## GDIC1 Guanosine nucleotide diphosphate dissociation inhibitor in Chlamydomonas reinhardtii

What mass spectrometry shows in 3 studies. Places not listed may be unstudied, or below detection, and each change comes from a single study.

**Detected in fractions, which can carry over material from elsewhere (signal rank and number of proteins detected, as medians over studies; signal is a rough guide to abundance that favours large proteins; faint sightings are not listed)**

- cultured cells, culture medium: #47 of 690 (1 study)
- flagella, membrane and matrix: #120 of 560 (1 study)
- cultured cells, extracellular vesicles: #250 of 1400 (1 study)